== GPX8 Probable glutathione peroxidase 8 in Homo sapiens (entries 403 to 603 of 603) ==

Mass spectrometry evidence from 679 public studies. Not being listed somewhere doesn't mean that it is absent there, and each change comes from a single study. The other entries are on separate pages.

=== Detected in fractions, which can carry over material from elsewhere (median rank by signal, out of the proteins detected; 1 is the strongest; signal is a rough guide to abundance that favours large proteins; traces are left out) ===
pancreatic stellate cells, cell surface; rank 320 of 1800 (1 study)
A549 cells, late endosomes (Homo sapiens with Influenza A virus); rank 670 of 7200 (1 study)
engineered vascular tissue, soluble extract; rank 940 of 8100 (1 study)
fibroblasts, mitochondria-enriched membranes; rank 610 of 3100 (1 study)
induced pluripotent stem cells, mitochondria-enriched membranes; rank 730 of 3300 (1 study)
foreskin fibroblasts, nucleus; rank 890 of 4500 (1 study)
HEK293 cells, mitochondria; rank 1200 of 7000 (2 studies, 570 to 1700)
fibroblasts, nucleus; rank 1200 of 6600 (1 study)
engineered vascular tissue, ECM-enriched extract (guanidine); rank 1300 of 7800 (1 study)
umbilical vein endothelial cells, mitochondria; rank 800 of 2900 (1 study)
rhabdomyosarcoma cells, membranes; rank 1000 of 4500 (1 study)
fibroblasts, nucleus (Homo sapiens with Murine respirovirus); rank 1300 of 6600 (1 study)
SH-SY5Y cells, plasma membrane; rank 1100 of 4600 (1 study)
PC-3 cells, membranes; rank 1100 of 4600 (1 study)
NCCIT cells, membranes; rank 1000 of 3400 (1 study)
HEK293T cells, microsomes; rank 1400 of 6400 (1 study)
fibroblasts, organelles; rank 1500 of 6700 (1 study)
U2OS cells, chromatin; rank 1200 of 4100 (2 studies, 910 to 1500)
fibroblasts, organelles (Homo sapiens with Murine respirovirus); rank 1600 of 6700 (1 study)
NLF cells, plasma membrane; rank 1300 of 4300 (1 study)

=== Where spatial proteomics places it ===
endoplasmic reticulum; Flp-In 293 cells, MRC-5 cells, HFFF2 cells, fibroblasts, U2OS cells, HEK293 cells, SGBS adipocytes, CFBE41o- cells, A549 cells

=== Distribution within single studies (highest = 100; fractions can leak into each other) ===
thyroid cancer cells 100, central nervous system cancer cell lines 79, soft tissue cancer cell lines 68, ovary cancer cell lines 64, down to haematopoietic and lymphoid cancer cell lines 7
hCMEC/D3 cells crude membranes 100, hCMEC/D3 cells plasma membrane 76, HBMEC/ciB cells crude membranes 54, HBMEC/ciB cells plasma membrane 43
BT-549 cells 100, HCC1187 cells 49, HCC70 cells 36, HCC1954 cells 29, down to SK-BR-3 cells 19
MDA-MB-157 cells 100, CAL-51 cells 79, T47D cells 66, HCC38 cells 57, down to HCC1419 cells 36
SUM185PE cells 100, BT-549 cells 95, MDA-MB-231 cells 43, HCC1937 cells 37, down to MDA-MB-453 cells 25
hepatic stellate cells 100, liver sinusoidal endothelial cells 45
foreskin fibroblasts 100, induced pluripotent stem cells 50, embryoid bodies 43
induced pluripotent stem cells 100, RKO cells 51, HT-29 cells 11
foreskin fibroblasts 100, embryonic stem cells 52, embryoid bodies 51
RPMI-7951 cells 100, SH-4 cells 71, G-361 cells 67, SK-MEL-3 cells 64, down to SK-MEL-1 cells 9
SU.86.86 cells 100, KYSE-270 cells 82
foreskin fibroblasts 100, embryonic stem cells 9, 2102Ep cells 2
iPSC-derived endothelial cells 100, HUVEC 84, induced pluripotent stem cells 31
fractions of trophectoderm stem cells: nanovesicles 100, whole 23, extracellular vesicles 10
HEK293T cells 100, CAL-33 cells 72, SK-N-AS cells 53
RPE1 cells 100, U2OS cells 78, HCT116 cells 42, HEK293T cells 23
SNU-182 cells 100, SNU-387 cells 74, HLE cells 37, Huh7 cells 28, down to HepG2 cells 1
LPS141 cells 100, NCI-H2030 cells 93, NCI-H1975 cells 65, SK-MEL-147 cells 56, down to MCF7 cells 6
SW1990 cells 100, Panc 10.05 cells 79, PANC-1 cells 47, AsPC-1 cells 45, down to MIA PaCa-2 cells 10
GAMG cells 100, U2OS cells 69, A549 cells 51, RKO cells 50, down to HepG2 cells 3
SNU-182 cells 100, SNU-387 cells 73, HLE cells 37, PH5CH-LTm cells 36, down to HepG2 cells 1
OVSAHO cells 100, SK-OV-3 cells 83, CaOV3 cells 81, IGROV1 cells 81, down to NIH:OVCAR-3 cells 35
BT-549 cells 100, MCF10A cells 21, MDA-MB-231 cells 17
fractions of HEK293T cells: REEP5-positive ER membrane vesicles 100, microsomes 18, whole 10
fractions of HEK293T cells: SEC61b-positive ER membrane vesicles 100, microsomes 16, whole 6
fractions of MDA-MB-231 cells: motile vesicles 100, blebbisomes 65, large extracellular vesicles 49, small extracellular vesicles 2

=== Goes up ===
human ASC/TERT1 adipose-derived mesenchymal stem cells carrying an empty vector; osteogenic induction for 14 days vs growth medium (day 0), mock control cells: 2.1-fold (n=3)
surgically resected breast tissue from patients with triple-negative breast cancer; triple-negative breast tumor vs matched adjacent non-tumor tissue: 2.2-fold (n=9)
human BT-549 breast cancer cells vs human MCF-10A breast epithelial cells; BT-549 triple-negative breast cancer cells vs non-tumorigenic MCF-10A cells: 4-fold (n=9)
colon mucosa from surgical resections of humans; inflamed Crohn's disease vs non-IBD control: 4.1-fold (n=8)
colorectal carcinoma tissue vs colorectal adenoma tissue; colorectal cancer vs adenoma: 3.5-fold (n=30)
human neocortex-derived neuroepithelial stem cell cultures; 120 days of differentiation vs undifferentiated stem cells: 2.4-fold (n=2)
microdissected parenchymal regions of pancreas from pancreatic ductal adenocarcinoma patients; neoplastic parenchyma vs histologically healthy acinar parenchyma: 2-fold (n=9)
human HEK293 cells; ATP5F1B knockout vs wild type: 1.7-fold (n=3)
human HEK293 cells; SDHA knockout vs control: 1.9-fold (n=3)
human HEK293T cells; chronic heat stress 39 °C for 4 days vs 37 °C, wild type: 1.9-fold (n=3)
human HEK293T cells; chronic heat stress 39 °C for 4 days vs 37 °C, Hsp90α knockout: 1.7-fold (n=3)
human HT-1080 cells; PSTK knockout vs wild type, both treated with BSO: 1.6-fold (n=5)
proliferative early-passage human IMR90 lung fibroblasts; DMAG-17 (3 days) vs untreated: 1.5-fold (n=3)
induced hepatocytes differentiated from human iPSCs in culture vs human induced pluripotent stem cells; induced hepatocytes vs iPSCs, both control: 2-fold (n=5)
day-12 induced neurons derived from human H9 embryonic stem cells; FAM134A/B/C, TEX264 and CCPG1 quintuple knockout vs wild type: 1.5-fold (n=3)
day-12 induced neurons derived from human H9 embryonic stem cells; ATG12 knockout vs wild type: 1.5-fold (n=3)
human H9 embryonic stem cell-derived induced neurons at day 20 of differentiation; ATG12 knockout vs wild type: 1.6-fold (n=4)
human iPSC-derived endothelial cells vs human induced pluripotent stem cells; iPSC-derived endothelial cells (day 21) vs undifferentiated iPSCs: 3.3-fold (n=3)
human induced pluripotent stem cells differentiated into keratinocytes in culture; day 17 of differentiation vs day 0: 1.9-fold (n=5)
human Ff-I01 iPSCs differentiated into hepatocyte-like cells in 2D culture; day 4 of differentiation vs day 0 iPSCs: 1.6-fold (n=2)
human Ff-I01 iPSCs differentiated into hepatocyte-like cells in 2D culture; day 7 of differentiation vs day 0 iPSCs: 2.2-fold (n=3)
human Ff-I01 iPSCs differentiated into hepatocyte-like cells in 2D culture; day 9 of differentiation vs day 0 iPSCs: 1.8-fold (n=3)
human Ff-I01 iPSCs differentiated into hepatocyte-like cells in 2D culture; day 11 of differentiation vs day 0 iPSCs: 3.2-fold (n=3); this study has 3 more such comparisons
human LNCaP cells; compound T (48 h) vs DMSO: 1.8-fold (n=3)
lung tissue of non-small cell lung cancer patients; lung tumor vs normal tumor-adjacent tissue: 2.8-fold (n=25)
membrane proteins from human lung adenocarcinoma cell lines; CL1-5 cell line vs CL1-0 cell line: 1.7-fold (n=3)
human MCF10A cells; TGF-β1 (10 days) vs untreated: 3.2-fold (n=2)
human MDA-MB-231 breast cancer cells; palbociclib (7 days) vs DMSO, serum-free medium for the last 24 h: 1.4-fold (n=3)
human MRC-5 lung fibroblast cells; baicalein vs control, both stimulated with TGF-β1: 2-fold (n=3)
hSYN1::dTomato-positive cells FACS-sorted from telencephalic organoids grown from human H9 dual reporter stem cells; day 120 vs day 40 in hSYN1::dTomato+ neurons: 2.1-fold (n=3)
human OMM2.5 uveal melanoma cells expressing Cas9 with a doxycycline-inducible CDS2 sgRNA; doxycycline-induced CDS2 knockout vs DMSO vehicle: 1.4-fold (n=3)
human pancreatic ductal adenocarcinoma cells; JWJ-01-306 (5 days) vs DMSO: 2.2-fold (n=3)
human pancreatic ductal adenocarcinoma cells; sotorasib plus JWJ-01-306 vs sotorasib alone (5 days): 1.6-fold (n=3)
human SH-SY5Y neuroblastoma cells; heterozygous USP7 knockout vs wild type, undifferentiated: 2.2-fold (n=3)
human SH-SY5Y neuroblastoma cells; heterozygous USP7 knockout vs wild type, differentiated: 3.1-fold (n=3)
human SH-SY5Y neuroblastoma cells; FT671 vs DMSO, undifferentiated: 3.2-fold (n=3)
human naive pluripotent stem cells differentiated in 2D culture toward trophectoderm; 2% DMSO vs N2B27 medium without DMSO: 1.7-fold
human WI-38 fibroblasts made senescent by etoposide treatment; RAD23B siRNA vs non-targeting control siRNA, in etoposide-induced senescent cells: 1.7-fold (n=4)
human WI-38 fibroblasts replicatively senescent at population doubling level 68; RAD23B siRNA vs non-targeting control siRNA, in replicatively senescent cells: 1.7-fold (n=4)

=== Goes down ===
human 22Rv1 prostate cancer cells vs human RWPE-1 benign prostate epithelial cells; 22Rv1 prostate cancer cells vs benign RWPE-1 cells, both in MEM: quantified only in RWPE-1 MEM (n=3)
migrasomes purified from human 786-O renal carcinoma cells; ITM2B knockdown vs control: 1.6-fold (n=3)
human A1847 ovarian cancer cells; dBET6-resistant vs parental: 2.4-fold (n=4)
human A1847 ovarian cancer cells; thalidomide-degrader-resistant vs parental: 1.7-fold (n=4)
engineered cardiac microtissues from human embryonic stem cell-derived cardiomyocytes and fibroblasts; hESC-macrophage engraftment vs no macrophages, day 3: 1.9-fold (n=7)
human cerebral organoids derived from stem cells; day 25 vs day 0 of differentiation: 1.3-fold (n=4)
human cerebral organoids derived from stem cells; day 43 vs day 0 of differentiation: 2.2-fold (n=4)
human cerebral organoids derived from stem cells; day 70 vs day 0 of differentiation: 3-fold (n=4)
human cerebral organoids derived from stem cells; day 120 vs day 0 of differentiation: 3.2-fold (n=4)
10-week cortical organoids differentiated from human induced pluripotent stem cells vs human induced pluripotent stem cells (UCLiOO017-A-1 line); cortical organoids (IDMA medium) vs undifferentiated iPSCs: quantified only in iPSC (n=3)
human neural stem cells differentiated in culture for 14 days vs human neural stem cells in culture; 14 days of differentiation (PBS) vs undifferentiated: 2.9-fold (n=3)
adipocytes differentiated in culture from stromal vascular fraction cells of human subcutaneous adipose tissue; rosiglitazone vs solvent control: 2.1-fold (n=7)
patient-derived GNS166 glioma stem cells cultured as adherent neural stem cell cultures; 5 µM FRB44 vs untreated: 2-fold (n=4)
patient-derived GNS166 glioma stem cells cultured as adherent neural stem cell cultures; 5 µM FRB56 vs untreated: 2.4-fold (n=4)
human HCC827 lung adenocarcinoma cells; gefitinib-resistant HCC827/GR vs parental HCC827: 2.1-fold (n=3)
human HCT116 colon cancer cells; 40 µM berberine vs DMSO control: quantified only in control (n=3, technical repeats)
immature hepatocytes (day 16 of differentiation) derived from human embryonic stem cells; HNF4A DNA-binding domain deletion vs wild type, at day 16: 1.6-fold (n=4)
human HFF-1 foreskin fibroblasts; HCMV infection (72 h) vs mock, in wild-type cells: 1.6-fold (n=4)
human HFF-1 foreskin fibroblasts; HCMV infection (72 h) vs mock, in ZAP knockout cells: 1.6-fold (n=4)
human HT-1080 fibrosarcoma cells; elesclomol with CuCl2 vs vehicle (DMSO): 1.3-fold (n=3)
human hiPSC-derived Ngn2-induced neurons vs human hiPSCs; Ngn2-induced neurons (18 days) vs hiPSCs: 3.2-fold (n=2)
H9 human embryonic stem cells differentiating into induced neurons by NGN2 induction; day 1 vs day 0 of neuronal differentiation: 1.3-fold (n=2)
H9 human embryonic stem cells differentiating into induced neurons by NGN2 induction; day 2 vs day 0 of neuronal differentiation: 1.8-fold (n=2)
H9 human embryonic stem cells differentiating into induced neurons by NGN2 induction; day 4 vs day 0 of neuronal differentiation: 2.3-fold (n=2)
H9 human embryonic stem cells differentiating into induced neurons by NGN2 induction; day 6 vs day 0 of neuronal differentiation: 2-fold (n=2); this study has 3 more such comparisons
human iPSC-derived cells carrying doxycycline-inducible NGN2, cultured feeder-free; day 7 of neuronal induction vs undifferentiated iPSCs: 8.3-fold (n=3)
human iPSC-derived cells carrying doxycycline-inducible NGN2, cultured feeder-free; day 14 of neuronal induction vs undifferentiated iPSCs: 3.7-fold (n=3)
human induced pluripotent stem cells 201B7 vs human dermal fibroblasts HDF1388 in culture; iPSC 201B7 vs parental dermal fibroblasts: 3.4-fold (n=3)
human KOLF2.1J iPSCs differentiated into neurons in culture; day 3 of neuronal differentiation vs undifferentiated iPSCs: 1.9-fold (n=5)
human KOLF2.1J iPSCs differentiated into neurons in culture; day 7 of neuronal differentiation vs undifferentiated iPSCs: 5-fold (n=5)
human KOLF2.1J iPSCs differentiated into neurons in culture; day 10 of neuronal differentiation vs undifferentiated iPSCs: 8.3-fold (n=5)
human KOLF2.1J iPSCs differentiated into neurons in culture; day 14 of neuronal differentiation vs undifferentiated iPSCs: 10-fold (n=5); this study has 2 more such comparisons
human NGN3-inducible iPSC-derived neurons (NGN3m line) differentiated in culture; day 3 vs day 0 of doxycycline-induced NGN3 differentiation: 2.3-fold (n=3)
human NGN3-inducible iPSC-derived neurons (NGN3m line) differentiated in culture; day 5 vs day 0 of doxycycline-induced NGN3 differentiation: 3.5-fold (n=3)
immortalized human KM155C25 skeletal muscle satellite cells; differentiation day 1 (24 h) vs proliferating myoblasts (day -1): 1.3-fold (n=3)
immortalized human KM155C25 skeletal muscle satellite cells; differentiation day 2 (48 h) vs proliferating myoblasts (day -1): 1.6-fold (n=3)
immortalized human KM155C25 skeletal muscle satellite cells; differentiation day 3 (72 h) vs proliferating myoblasts (day -1): 1.7-fold (n=3)
immortalized human KM155C25 skeletal muscle satellite cells; differentiation day 4 (96 h) vs proliferating myoblasts (day -1): 1.6-fold (n=3)
human LNCaP cells grown in charcoal-stripped serum medium; 10 nM R1881 vs ethanol vehicle: 1.6-fold (n=3)
human MCF7 breast cancer cells; long-term estrogen-deprived (LTED) vs parental, both serum-starved and unstimulated: quantified only in parental 0 min (n=3)
human MCF7 breast cancer cells; tamoxifen-resistant (TAMR) vs parental, both serum-starved and unstimulated: quantified only in parental 0 min (n=3)
human MDA-MB-231 breast cancer cells; CD44 siRNA knockdown vs control: 1.4-fold (n=3)
3D neural stem cell spheroids derived from human SBAD2 iPSCs by neural induction vs human SBAD2 induced pluripotent stem cells; day 21 neural stem cells vs day 0 iPSCs: 1.7-fold (n=5)
human high-grade serous ovarian cancer cells; BCL2 inhibitor (72 h) vs DMSO: 1.6-fold (n=3)
human ReNcell neural stem cells differentiated into neurons; day 8 vs day 0 of neuronal induction, 3D culture: 1.4-fold (n=2)
primary human retinal endothelial cells; miR-143 mimic vs scrambled control miRNA: 1.5-fold (n=4)
in vitro differentiated human SGBS adipocytes; rosiglitazone vs DMSO (8 days): 1.8-fold (n=3)
in vitro differentiated human SGBS adipocytes; 10 µM TBBPS vs DMSO (8 days): 1.5-fold (n=4)
human SH-SY5Y neuroblastoma cells; differentiated vs undifferentiated, wild type: 2-fold (n=3)
human SUM159 breast cancer cells; MZ1-resistant vs parental: 2.4-fold (n=4)
tissue-engineered human veins; reconditioning with whole blood vs decellularized: 1.5-fold (n=15)

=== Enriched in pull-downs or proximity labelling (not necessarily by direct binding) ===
anti-FLAG pull-downs from human 293FT cells; FLAG-SPSB1 pull-down vs empty vector pull-down: quantified only in SPSB1 bait (n=4)
anti-HA pull-downs from human A375 melanoma cells; HA-EDEM2 pull-down vs empty vector pull-down: 7.9-fold (n=3)
anti-HA pull-downs from human A549 cells constitutively expressing HA-tagged proteins; HA-ATL3 pull-down vs HA tag alone, mock-infected: quantified only in ATL3 mock (n=4)
anti-HA pull-downs from human A549 cells constitutively expressing HA-tagged proteins; HA-calnexin pull-down vs HA tag alone, mock-infected: quantified only in CNX mock (n=4)
anti-HA pull-downs from human A549 cells constitutively expressing HA-tagged proteins; HA-ATL3 pull-down vs HA tag alone, dengue virus 2 infected: 8.6-fold (n=4)
avidin pull-downs of clicked proteomes from human A549 cells; STA-181 probe vs DMSO: quantified only in probe (n=4)
anti-FLAG pull-downs from human AC16 cardiomyocytes; FLAG-PLIN5 pull-down vs FLAG-β-Gal pull-down: quantified only in PLIN5 wt IP (n=3)
anti-FLAG pull-downs from human AC16 cardiomyocytes; FLAG-PLIN5(Δ461-463) pull-down vs FLAG-β-Gal pull-down: quantified only in PLIN5 Δ461-463 IP (n=3)
anti-FLAG pull-downs from human cells expressing FLAG-tagged constructs; RP11-433J24.5 microprotein pull-down vs FLAG control: quantified only in RP11-433J24.5 bait (n=3)
anti-V5 nanobody pull-downs from Toxoplasma gondii ME49-infected human foreskin fibroblasts; V5-MOSPD2 pull-down vs untagged control pull-down: quantified only in V5-MOSPD2 bait (n=2)
Sec61b pull-downs from human HEK293 cells; wild-type Sec61b pull-down vs control pull-down: quantified only in Sec61b WT (n=2)
Sec61b pull-downs from human HEK293 cells; wild-type Sec61b pull-down with ER stress-inducing drug vs control pull-down: quantified only in Sec61b WT + drug (n=2)
Strep affinity pull-downs from human HEK293T cells; TwinStrep-AMPK alpha1 pull-down vs vector control pull-down: 4.4-fold (n=3)
probe-labelled, click-enriched proteins from human HEK293T cells overexpressing ZDHHC15; ZDHHC15(Y184G) vs wild-type ZDHHC15, both labelled with 20-cPr probe: 4.3-fold (n=4)
probe-labelled, click-enriched proteins from human HEK293T cells overexpressing ZDHHC20; ZDHHC20(Y181G) vs wild-type ZDHHC20, both labelled with 18-Bz probe: 12-fold (n=4)
acyl-biotin exchange pull-downs from human HEK293T cells; with hydroxylamine vs without hydroxylamine: quantified only in with hydroxylamine (n=2)
streptavidin pull-downs of biotinylated proteins from human HEK293T cells transiently expressing APEX2 fusion proteins; GPER1-APEX2 proximity labelling vs APEX2-NES control: 3.1-fold (n=3)
streptavidin pull-downs of biotinylated proteins from human HEK293T cells transiently expressing APEX2 fusion proteins; GPER1-APEX2 with estradiol vs APEX2-NES control: 3.5-fold (n=3)
anti-FLAG pull-downs from human HEK293T cells co-expressing PLD3 and FICD; PLD3-FLAG pull-down vs untagged PLD3 control: quantified only in PLD3-FLAG bait (n=3)
anti-FLAG pull-downs from human HEK293T cells co-expressing FICD and PLD3; FICD-FLAG pull-down vs untagged FICD control: 2.7-fold (n=3)
anti-myc pull-downs from human HEK293T cells; EMC1-myc (Bpa variants) pull-down vs empty vector control: 15-fold (n=4)
GFP-Trap pull-downs from lentivirally transduced human HUVECs; mEGFP-SEC22B pull-down vs mEGFP alone pull-down: 7.3-fold (n=3)
probe-labelled, click-enriched proteins from human MDA-MB-231 cells overexpressing ZDHHC20; ZDHHC20(Y181G) vs wild-type ZDHHC20, both labelled with 18-Bz probe: quantified only in Y181G mutant (n=4)
streptavidin pull-downs of biotinylated proteins from human MRC-5/hTERT lung fibroblasts expressing TurboID fusions; STAT1-TurboID vs TurboID-GFP, no IFN-α2: quantified only in STAT1 0 min (n=3)
streptavidin pull-downs from human cells with doxycycline-induced NRAS Q61R expression after 14 days of senescence induction; 673A-MA probe pull-down vs DMSO no-probe control: 8.3-fold (n=4)
probe-labelled, click-enriched proteins from human PANC-1 cells overexpressing ZDHHC15; ZDHHC15(Y184G) vs wild-type ZDHHC15, both labelled with 20-cPr probe: 4.3-fold (n=4)
probe-labelled, click-enriched proteins from human PANC-1 cells overexpressing ZDHHC20; ZDHHC20(Y181G) vs wild-type ZDHHC20, both labelled with 18-Bz probe: 7.9-fold (n=4)
streptavidin-enriched proteins from human SJSA-1 cells photo-crosslinked with clickable probes; probe 2 vs Navtemadlin alone without probe: quantified only in Probe 2 (n=4)
biotin-azide Neutravidin pull-downs of photo-crosslinked probe-labelled proteins from human SJSA-1 cells; OB-b3 probe (1 µM) vs null probe (20 µM): quantified only in OB-b3 probe (n=4)
biotin-azide Neutravidin pull-downs of photo-crosslinked probe-labelled proteins from human SJSA-1 cells; OP-1 probe (10 µM) vs null probe (20 µM): quantified only in OP-1 probe (n=4)
biotin-azide Neutravidin pull-downs of photo-crosslinked probe-labelled proteins from human SJSA-1 cells; PP-2 probe (5 µM) vs null probe (20 µM): quantified only in PP-2 probe (n=4)
streptavidin-type (NeutrAvidin) enrichment of probe-labelled proteins from human SJSA-1 cells; OB-b3 probe vs parent compound OB-b alone: quantified only in probe (n=4)
biotin-neutravidin enrichments of photo-crosslinked, clicked proteins from human SJSA-1 osteosarcoma cells; probe PP-2 vs parent compound without probe: quantified only in probe (n=4)
anti-gH immunoprecipitates from human TIME microvascular endothelial cells; anti-gH IP of cells with wild-type gO virions vs uninfected cells: quantified only in WT virions (n=3)
anti-GFP pull-downs from human U2OS cells; GFP-VPS4a pull-down vs GFP control pull-down: quantified only in VPS4a bait (n=3)
streptavidin pull-downs from human U87MG glioma cells; surface-biotinylated capture vs control capture, normoxia: 3.5-fold (n=3)
streptavidin pull-downs from human U87MG glioma cells; endocytosed biotinylated capture vs control capture, normoxia: 4.3-fold (n=3)

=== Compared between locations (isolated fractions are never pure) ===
Homo sapiens; embryonal carcinoma cells vs foreskin fibroblasts: 32-fold lower (n=3)
Homo sapiens; blood outgrowth endothelial cells vs umbilical vein endothelial cells, both untreated: 1.6-fold higher (n=3)
Homo sapiens; cancer-associated fibroblasts vs cancer cell lines: 7-fold higher (n=3)
Homo sapiens; cultured fibroblasts vs cultured keratinocytes: 3.7-fold higher (n=5)
Homo sapiens; embryonic stem cells vs foreskin fibroblasts: 11-fold lower (n=3)
laser-microdissected epithelial cells from human fallopian tube lesions and high-grade serous carcinoma; FOXJ1-positive vs FOXJ1-negative epithelium: 1.8-fold lower (n=25)
Homo sapiens; fibroblasts vs embryonic stem cells: 2-fold higher (n=3)
Homo sapiens; fibroblasts vs iPSCs: 2-fold higher (n=3)
Homo sapiens; foreskin fibroblasts vs H9 embryonic stem cells: 1.7-fold higher (n=3)
Homo sapiens; foreskin fibroblasts vs HS980 embryonic stem cells: 1.9-fold higher (n=3)
Homo sapiens plasma membrane; HBMEC/ciB vs hCMEC/D3 plasma membrane: 1.8-fold lower (n=3)
Homo sapiens; immortalized HCMEC/D3 cells vs primary HBMVEC: 1.7-fold lower (n=3)
human HEK293T cells expressing cleavable epitope-tagged REEP5; microsomes vs cell lysate: 1.7-fold higher (n=3)
human HEK293T cells expressing cleavable epitope-tagged SEC61b; microsomes vs cell lysate: 2.2-fold higher (n=3)
Homo sapiens; hepatic stellate cells vs hepatocytes: quantified only in Stellate cells (n=3)
Homo sapiens; HepG2 cells vs PH5CH hepatocytes: 84-fold lower (n=3)
Homo sapiens; HT-29 cells vs iPSCs: 8-fold lower (n=3)
Homo sapiens; HUVECs vs iPSCs: 2.3-fold higher (n=3)
Homo sapiens; KURAMOCHI vs OVSAHO cells: 2.4-fold lower (n=6)
Homo sapiens; KURAMOCHI vs CAOV3 cells: 1.9-fold lower (n=6)
extracellular vesicles from human MDA-MB-231 breast cancer cells; MoVes vs small EVs: 42-fold higher (n=3)
human neural stem cells; nucleus vs cytosol: 1.7-fold higher (n=4)
Homo sapiens; stroma vs tumor epithelium: 2.6-fold higher (n=15)
Homo sapiens; PC3 vs 22RV1 cells, both vehicle controls in full medium: 2.9-fold higher (n=2)
Homo sapiens; RKO cells vs iPSCs: 2-fold lower (n=3)
Homo sapiens trophectoderm stem cells; extracellular vesicles vs whole cell lysate: 2.4-fold lower (n=6)

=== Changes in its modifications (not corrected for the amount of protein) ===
K64 acetylation (Q8TED1): human HAP1 cells; MS-275 (3 µM, 24 h) vs untreated: 1.4-fold lower (n=3)